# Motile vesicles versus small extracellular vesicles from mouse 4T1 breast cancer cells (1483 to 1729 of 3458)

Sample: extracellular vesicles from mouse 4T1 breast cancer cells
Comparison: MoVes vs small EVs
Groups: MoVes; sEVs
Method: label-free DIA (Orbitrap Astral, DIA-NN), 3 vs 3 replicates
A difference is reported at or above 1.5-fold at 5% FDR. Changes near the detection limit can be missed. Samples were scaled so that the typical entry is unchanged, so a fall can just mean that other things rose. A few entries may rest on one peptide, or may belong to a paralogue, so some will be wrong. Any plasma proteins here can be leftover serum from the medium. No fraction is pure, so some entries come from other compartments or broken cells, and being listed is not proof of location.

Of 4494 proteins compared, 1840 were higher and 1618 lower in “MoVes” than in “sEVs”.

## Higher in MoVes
Testis-expressed protein 264 homolog (Tex264): 12×, 3/3 agree; N-acetylglucosamine-1-phosphotransferase subunits alpha/beta (Gnptab): 12×, 3/3 agree; Nicastrin (Ncstn): 12×, 3/3 agree; Mitochondrial inner membrane protein OXA1L (Oxa1l): 12×, 3/3 agree; Alpha-actinin-1 (Actn1): 12×, 3/3 agree; Neural cell adhesion molecule L1 (L1cam): 12×, 3/3 agree; Lysosomal alpha-mannosidase (Man2b1): 12×, 3/3 agree; ATP-dependent clpX-like chaperone, mitochondrial (Clpx): 12×, 3/3 agree; ER membrane protein complex subunit 2 (Emc2): 12×, 3/3 agree; Torsin-1B (Tor1b): 12×, 3/3 agree; Alpha-actinin-4 (Actn4): 12×, 3/3 agree; Electron transfer flavoprotein subunit alpha, mitochondrial (Etfa): 12×, 3/3 agree; Delta(24)-sterol reductase (Dhcr24): 12×, 3/3 agree; 3-hydroxyacyl-CoA dehydrogenase type-2 (Hsd17b10): 12×, 3/3 agree; Endoplasmic reticulum-Golgi intermediate compartment protein 3 (Ergic3): 12×, 3/3 agree; GTP-binding protein 8 (Gtpbp8): 12×, 3/3 agree; Multifunctional procollagen lysine hydroxylase and glycosyltransferase LH3 (Plod3): 12×, 3/3 agree; Mitochondrial import inner membrane translocase subunit Tim8 A (Timm8a1): 12×, 3/3 agree; Chitinase domain-containing protein 1 (Chid1): 12×, 3/3 agree; Syntaxin-18 (Stx18): 12×, 3/3 agree; ER membrane protein complex subunit 3 (Emc3): 12×, 3/3 agree; Progranulin (Grn): 11×, 3/3 agree; B-cell receptor-associated protein 29 (Bcap29): 11×, 3/3 agree; Isocitrate dehydrogenase [NAD] subunit gamma 1, mitochondrial (Idh3g): 11×, 3/3 agree; V-type proton ATPase subunit d 1 (Atp6v0d1): 11×, 3/3 agree; Sphingolipid delta(4)-desaturase DES1 (Degs1): 11×, 3/3 agree.
Serine protease HTRA2, mitochondrial (Htra2): 11×, 3/3 agree; Membrane-associated progesterone receptor component 1 (Pgrmc1): 11×, 3/3 agree; Solute carrier family 38 member 10 (Slc38a10): 11×, 3/3 agree; Major facilitator superfamily domain-containing protein 10 (Mfsd10): 11×, 3/3 agree; TSC22 domain family protein 2 (Tsc22d2): 11×, 2/2 agree; Filamin-B (Flnb): 11×, 3/3 agree; Lysosomal acid lipase/cholesteryl ester hydrolase (Lipa): 11×, 3/3 agree; Dimethyladenosine transferase 2, mitochondrial (Tfb2m): 11×, 3/3 agree; Sterol carrier protein 2 (Scp2): 11×, 3/3 agree; Transmembrane emp24 domain-containing protein 9 (Tmed9): 11×, 3/3 agree; Saccharopine dehydrogenase-like oxidoreductase (Sccpdh): 11×, 3/3 agree; Fatty acyl-CoA reductase 1 (Far1): 11×, 3/3 agree; Procollagen galactosyltransferase 1 (Colgalt1): 11×, 3/3 agree; Stromal cell-derived factor 2-like protein 1 (Sdf2l1): 11×, 3/3 agree; Cathepsin B (Ctsb): 11×, 3/3 agree; Inositol 1,4,5-trisphosphate receptor-interacting protein-like 1 (Itpripl1): 11×, 3/3 agree; Glycoprotein endo-alpha-1,2-mannosidase (Manea): 11×, 3/3 agree; ADP-ribose pyrophosphatase, mitochondrial (Nudt9): 11×, 3/3 agree; Glycosylated lysosomal membrane protein (Glmp): 11×, 3/3 agree; Piezo-type mechanosensitive ion channel component 1 (Piezo1): 11×, 3/3 agree; ADP-ribose glycohydrolase MACROD1 (Macrod1): 11×, 3/3 agree; Beta-1,4 N-acetylgalactosaminyltransferase 1 (B4galnt1): 10×, 3/3 agree; Large ribosomal subunit protein uL2m (Mrpl2): 10×, 3/3 agree; Peptidyl-glycine alpha-amidating monooxygenase (Pam): 10×, 3/3 agree; Golgi pH regulator (Gpr89): 10×, 3/3 agree; Thioredoxin reductase 3 (Txnrd3): 10×, 3/3 agree.
Bridge-like lipid transfer protein family member 2 (Bltp2): 10×, 3/3 agree; ORM1-like protein 1 (Ormdl1): 10×, 2/2 agree; Keratin, type I cytoskeletal 18 (Krt18): 10×, 3/3 agree; Mitochondrial amidoxime reducing component 2 (Mtarc2): 10×, 3/3 agree; NADH-cytochrome b5 reductase 1 (Cyb5r1): 10×, 3/3 agree; Mitochondrial Rho GTPase 1 (Rhot1): 10×, 3/3 agree; Vesicular integral-membrane protein VIP36 (Lman2): 10×, 3/3 agree; Tropomyosin alpha-4 chain (Tpm4): 10×, 3/3 agree; Nucleobindin-2 (Nucb2): 10×, 3/3 agree; Protein LYRIC (Mtdh): 10×, 3/3 agree; Transmembrane emp24 domain-containing protein 10 (Tmed10): 10×, 3/3 agree; Thioredoxin reductase 1, cytoplasmic (Txnrd1): 10×, 3/3 agree; Alpha-mannosidase 2 (Man2a1): 10×, 3/3 agree; Transferrin receptor protein 1 (Tfrc): 10×, 3/3 agree; Etoposide-induced protein 2.4 (Ei24): 10×, 3/3 agree; Synaptogyrin-2 (Syngr2): 10×, 3/3 agree; Interleukin-6 receptor subunit beta (Il6st): 10×, 3/3 agree; Ciliary neurotrophic factor receptor subunit alpha (Cntfr): 9.9×, 3/3 agree; Polycystin-2 (Pkd2): 9.9×, 3/3 agree; Wolframin (Wfs1): 9.9×, 3/3 agree; SPARC (Sparc): 9.9×, 3/3 agree; Membrane-associated progesterone receptor component 2 (Pgrmc2): 9.9×, 3/3 agree; Endoplasmic reticulum-Golgi intermediate compartment protein 1 (Ergic1): 9.8×, 3/3 agree; Lysosomal protective protein (Ctsa): 9.8×, 3/3 agree; Ribonuclease T2-A (Rnaset2a): 9.8×, 3/3 agree; Protein-tyrosine sulfotransferase 2 (Tpst2): 9.8×, 3/3 agree.
Very-long-chain 3-oxoacyl-CoA reductase (Hsd17b12): 9.7×, 3/3 agree; Transmembrane 9 superfamily member 3 (Tm9sf3): 9.7×, 3/3 agree; Epidermal growth factor receptor (Egfr): 9.7×, 3/3 agree; Uncharacterized protein KIAA2013 (Kiaa2013): 9.6×, 3/3 agree; Cation-independent mannose-6-phosphate receptor (Igf2r): 9.6×, 3/3 agree; Alpha-N-acetylgalactosaminidase (Naga): 9.6×, 3/3 agree; Torsin-1A (Tor1a): 9.6×, 3/3 agree; D-glucuronyl C5-epimerase (Glce): 9.5×, 3/3 agree; Transmembrane protein 33 (Tmem33): 9.5×, 3/3 agree; Surfeit locus protein 4 (Surf4): 9.5×, 3/3 agree; BCL2/adenovirus E1B 19 kDa protein-interacting protein 3-like (Bnip3l): 9.5×, 3/3 agree; Interferon alpha/beta receptor 2 (Ifnar2): 9.5×, 3/3 agree; Ribose-5-phosphate isomerase (Rpia): 9.4×, 3/3 agree; Amyloid-beta precursor protein (App): 9.4×, 3/3 agree; Plasminogen activator inhibitor 2, macrophage (Serpinb2): 9.3×, 3/3 agree; Glycerol-3-phosphate acyltransferase 1, mitochondrial (Gpam): 9.3×, 3/3 agree; TraB domain-containing protein (Trabd): 9.3×, 2/2 agree; Protein O-linked-mannose beta-1,2-N-acetylglucosaminyltransferase 1 (Pomgnt1): 9.3×, 3/3 agree; Translocation protein SEC62 (Sec62): 9.3×, 3/3 agree; Inositol 1,4,5-trisphosphate-gated calcium channel ITPR1 (Itpr1): 9.3×, 3/3 agree; V-type proton ATPase subunit S1 (Atp6ap1): 9.3×, 3/3 agree; Protein-cysteine N-palmitoyltransferase HHAT (Hhat): 9.3×, 3/3 agree; Sialomucin core protein 24 (Cd164): 9.2×, 2/2 agree; Plakophilin-1 (Pkp1): 9.2×, 3/3 agree; Large ribosomal subunit protein mL38 (Mrpl38): 9.1×, 3/3 agree; Collagen alpha-1(VII) chain (Col7a1): 9.1×, 3/3 agree.
PAT complex subunit CCDC47 (Ccdc47): 9.1×, 3/3 agree; Anoctamin-10 (Ano10): 9.1×, 3/3 agree; Integral membrane protein GPR180 (Gpr180): 9.1×, 3/3 agree; VIP36-like protein (Lman2l): 9.1×, 3/3 agree; Citron Rho-interacting kinase (Cit): 9×, 3/3 agree; Synaptophysin-like protein 1 (Sypl1): 9×, 3/3 agree; Transmembrane anterior posterior transformation protein 1 (Tapt1): 9×, 3/3 agree; Lysosome-associated membrane glycoprotein 2 (Lamp2): 9×, 3/3 agree; von Willebrand factor A domain-containing protein 8 (Vwa8): 9×, 3/3 agree; Pyruvate dehydrogenase phosphatase regulatory subunit, mitochondrial (Pdpr): 8.9×, 3/3 agree; Superoxide dismutase [Cu-Zn] (Sod1): 8.9×, 3/3 agree; 45 kDa calcium-binding protein (Sdf4): 8.9×, 3/3 agree; Calcium load-activated calcium channel (Tmco1): 8.8×, 3/3 agree; Sterol regulatory element-binding protein cleavage-activating protein (Scap): 8.8×, 3/3 agree; Transducin beta-like protein 2 (Tbl2): 8.8×, 2/2 agree; Volume-regulated anion channel subunit LRRC8C (Lrrc8c): 8.8×, 3/3 agree; Endoplasmic reticulum transmembrane helix translocase (Atp13a1): 8.8×, 3/3 agree; Aspartate aminotransferase, cytoplasmic (Got1): 8.8×, 3/3 agree; Bis(5'-adenosyl)-triphosphatase enpp4 (Enpp4): 8.7×, 3/3 agree.

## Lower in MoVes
Heterogeneous nuclear ribonucleoprotein A1 (Hnrnpa1): 3.9×, 3/3 agree; Serine/threonine-protein phosphatase with EF-hands 2 (Ppef2): 3.9×, 2/2 agree; Charged multivesicular body protein 4b (Chmp4b): 3.9×, 3/3 agree; Proteasome subunit beta type-8 (Psmb8): 3.9×, 3/3 agree; Phosphoribosyl pyrophosphate synthase-associated protein 2 (Prpsap2): 3.9×, 2/2 agree; General transcription factor IIF subunit 2 (Gtf2f2): 3.9×, 2/2 agree; Ubiquitin-like modifier-activating enzyme 6 (Uba6): 3.9×, 3/3 agree; Histone-binding protein RBBP7 (Rbbp7): 3.9×, 3/3 agree; DCN1-like protein 3 (Dcun1d3): 3.9×, 2/2 agree; N-terminal Xaa-Pro-Lys N-methyltransferase 1 (Ntmt1): 3.8×, 3/3 agree; Eukaryotic peptide chain release factor GTP-binding subunit ERF3A (Gspt1): 3.8×, 3/3 agree; Eukaryotic translation initiation factor 5 (Eif5): 3.8×, 3/3 agree; H/ACA ribonucleoprotein complex subunit DKC1 (Dkc1): 3.8×, 3/3 agree; Cysteine-rich protein 1 (Crip1): 3.8×, 2/2 agree; Splicing factor U2AF 65 kDa subunit (U2af2): 3.8×, 3/3 agree; Cleavage and polyadenylation specificity factor subunit 5 (Nudt21): 3.8×, 3/3 agree.
IST1 homolog (Ist1): 3.8×, 3/3 agree; Integrin alpha-1 (Itga1): 3.8×, 3/3 agree; C-terminal-binding protein 2 (Ctbp2): 3.8×, 3/3 agree; Mixed lineage kinase domain-like protein (Mlkl): 3.8×, 3/3 agree; Poly(rC)-binding protein 2 (Pcbp2): 3.8×, 3/3 agree; Mannose-1-phosphate guanylyltransferase regulatory subunit alpha (Gmppa): 3.8×, 3/3 agree; Protein jagged-1 (Jag1): 3.8×, 3/3 agree; Golgi-associated plant pathogenesis-related protein 1 (Glipr2): 3.7×, 3/3 agree; Charged multivesicular body protein 5 (Chmp5): 3.7×, 3/3 agree; Protein kinase C and casein kinase II substrate protein 3 (Pacsin3): 3.7×, 3/3 agree; Ras-related protein Rab-8A (Rab8a): 3.7×, 3/3 agree; Mineralization regulator ANKH (Ankh): 3.7×, 3/3 agree; Nucleolysin TIAR (Tial1): 3.7×, 3/3 agree; Ubiquitin carboxyl-terminal hydrolase 4 (Usp4): 3.7×, 3/3 agree; Coagulation factor X (F10): 3.7×, 3/3 agree; Importin subunit alpha-7 (Kpna6): 3.7×, 3/3 agree.
Ubiquitin-associated domain-containing protein 1 (Ubac1): 3.7×, 3/3 agree; Beta-parvin (Parvb): 3.7×, 3/3 agree; Lipoma-preferred partner homolog (Lpp): 3.7×, 2/2 agree; Y-box-binding protein 3 (Ybx3): 3.7×, 2/2 agree; Interferon-induced transmembrane protein 3 (Ifitm3): 3.7×, 3/3 agree; Ras-related protein Rab-21 (Rab21): 3.7×, 3/3 agree; RNA cytosine C(5)-methyltransferase NSUN2 (Nsun2): 3.7×, 3/3 agree; Thrombospondin type-1 domain-containing protein 4 (Thsd4): 3.7×, 3/3 agree; Ras GTPase-activating protein 4 (Rasa4): 3.7×, 2/2 agree; L-lactate dehydrogenase B chain (Ldhb): 3.7×, 3/3 agree; Pyridoxal-dependent decarboxylase domain-containing protein 1 (Pdxdc1): 3.7×, 3/3 agree; Trafficking protein particle complex subunit 4 (Trappc4): 3.7×, 3/3 agree; ADP-ribosylation factor 4 (Arf4): 3.7×, 3/3 agree; Glycogen [starch] synthase, muscle (Gys1): 3.6×, 3/3 agree; Transportin-1 (Tnpo1): 3.6×, 3/3 agree; Anaphase-promoting complex subunit 7 (Anapc7): 3.6×, 2/2 agree.
Signal transducing adapter molecule 1 (Stam): 3.6×, 3/3 agree; Aurora kinase A (Aurka): 3.6×, 2/2 agree; Echinoderm microtubule-associated protein-like 2 (Eml2): 3.6×, 3/3 agree; Phosphomannomutase 2 (Pmm2): 3.6×, 3/3 agree; Ras-related protein Rab-11B (Rab11b): 3.6×, 3/3 agree; eIF5-mimic protein 2 (Bzw1): 3.6×, 3/3 agree; Condensin complex subunit 1 (Ncapd2): 3.6×, 3/3 agree; Regulator of G-protein signaling 19 (Rgs19): 3.6×, 3/3 agree; Unconventional myosin-VI (Myo6): 3.6×, 3/3 agree; Eukaryotic translation initiation factor 5B (Eif5b): 3.6×, 3/3 agree; BTB/POZ domain-containing adapter for CUL3-mediated RhoA degradation protein 3 (Kctd10): 3.6×, 3/3 agree; Prostaglandin E synthase 3 (Ptges3): 3.6×, 3/3 agree; ATP-binding cassette sub-family F member 1 (Abcf1): 3.6×, 3/3 agree; DENN domain-containing protein 1B (Dennd1b): 3.6×, 2/2 agree; Syntaxin-binding protein 1 (Stxbp1): 3.6×, 3/3 agree; Small nuclear ribonucleoprotein G (Snrpg): 3.5×, 3/3 agree.
DEP domain-containing mTOR-interacting protein (Deptor): 3.5×, 2/2 agree; Glycine--tRNA ligase (Gars1): 3.5×, 3/3 agree; Small ribosomal subunit protein eS21 (Rps21): 3.5×, 2/2 agree; Copine-3 (Cpne3): 3.5×, 3/3 agree; Cyclin-dependent kinase 6 (Cdk6): 3.5×, 3/3 agree; Pleckstrin homology domain-containing family A member 2 (Plekha2): 3.5×, 3/3 agree; UDP-glucose 4-epimerase (Gale): 3.5×, 2/2 agree; 1-phosphatidylinositol 4,5-bisphosphate phosphodiesterase gamma-2 (Plcg2): 3.5×, 3/3 agree; Serine incorporator 2 (Serinc2): 3.5×, 3/3 agree; AMP deaminase 3 (Ampd3): 3.5×, 3/3 agree; Tubulin--tyrosine ligase-like protein 12 (Ttll12): 3.5×, 3/3 agree; Protein-glutamine gamma-glutamyltransferase 2 (Tgm2): 3.5×, 3/3 agree; 26S proteasome non-ATPase regulatory subunit 10 (Psmd10): 3.5×, 2/2 agree; Protein transport protein Sec24A (Sec24a): 3.5×, 3/3 agree; DNA topoisomerase 1 (Top1): 3.5×, 3/3 agree; Ras-related protein Rab-35 (Rab35): 3.5×, 3/3 agree.
NAD(P)H dehydrogenase [quinone] 1 (Nqo1): 3.5×, 3/3 agree; Serine/threonine-protein kinase 25 (Stk25): 3.5×, 3/3 agree; Inorganic pyrophosphatase (Ppa1): 3.5×, 3/3 agree; DNA repair nuclease/redox regulator APEX1 (Apex1): 3.5×, 3/3 agree; Calcium/calmodulin-dependent protein kinase type II subunit delta (Camk2d): 3.5×, 3/3 agree; Thioredoxin domain-containing protein 9 (Txndc9): 3.5×, 3/3 agree; Serine/threonine-protein phosphatase 2A catalytic subunit beta isoform (Ppp2cb): 3.5×, 3/3 agree; Transketolase (Tkt): 3.5×, 3/3 agree; Proteasome subunit beta type-10 (Psmb10): 3.5×, 3/3 agree; Vacuolar protein sorting-associated protein 29 (Vps29): 3.5×, 3/3 agree; Abl interactor 1 (Abi1): 3.5×, 3/3 agree; Armadillo repeat-containing protein 10 (Armc10): 3.5×, 2/2 agree; BAR/IMD domain-containing adapter protein 2-like 1 (Baiap2l1): 3.5×, 3/3 agree; Serine/threonine-protein kinase PLK1 (Plk1): 3.5×, 3/3 agree; Thymosin beta-10 (Tmsb10): 3.5×, 3/3 agree; Oxysterol-binding protein-related protein 2 (Osbpl2): 3.5×, 2/2 agree.
Actin-binding protein WASF2 (Wasf2): 3.4×, 3/3 agree; Proliferation-associated protein 2G4 (Pa2g4): 3.4×, 3/3 agree; Atlastin-3 (Atl3): 3.4×, 3/3 agree; Antiviral innate immune response receptor RIG-I (Rigi): 3.4×, 3/3 agree; Bifunctional arginine demethylase and lysyl-hydroxylase JMJD6 (Jmjd6): 3.4×, 2/2 agree; Acidic leucine-rich nuclear phosphoprotein 32 family member A (Anp32a): 3.4×, 3/3 agree; Disheveled-associated activator of morphogenesis 1 (Daam1): 3.4×, 3/3 agree; Leucine-rich repeat-containing protein 1 (Lrrc1): 3.4×, 3/3 agree; Methionine adenosyltransferase 2 subunit beta (Mat2b): 3.4×, 3/3 agree; DnaJ homolog subfamily C member 7 (Dnajc7): 3.4×, 3/3 agree; CD82 antigen (Cd82): 3.4×, 3/3 agree; Staphylococcal nuclease domain-containing protein 1 (Snd1): 3.4×, 3/3 agree; Constitutive coactivator of PPAR-gamma-like protein 1 (FAM120A): 3.4×, 3/3 agree; Cdc42 effector protein 1 (Cdc42ep1): 3.4×, 3/3 agree; Transcriptional regulator ATRX (Atrx): 3.4×, 2/2 agree; cAMP-dependent protein kinase catalytic subunit beta (Prkacb): 3.4×, 3/3 agree.
TBC1 domain family member 1 (Tbc1d1): 3.4×, 2/2 agree; Tumor necrosis factor alpha-induced protein 2 (Tnfaip2): 3.4×, 3/3 agree; COP9 signalosome complex subunit 8 (Cops8): 3.4×, 3/3 agree; Triokinase/FMN cyclase (Tkfc): 3.4×, 3/3 agree; Eukaryotic translation initiation factor 3 subunit I (Eif3i): 3.4×, 3/3 agree; CLIP-associating protein 2 (Clasp2): 3.4×, 3/3 agree; Dynactin subunit 4 (Dctn4): 3.4×, 2/2 agree; cAMP-dependent protein kinase type II-alpha regulatory subunit (Prkar2a): 3.4×, 3/3 agree; Anaphase-promoting complex subunit 2 (Anapc2): 3.4×, 3/3 agree; FERM domain-containing protein 8 (Frmd8): 3.4×, 3/3 agree; Zinc-regulated GTPase metalloprotein activator 1 (Zng1): 3.3×, 3/3 agree; Secretory carrier-associated membrane protein 3 (Scamp3): 3.3×, 3/3 agree.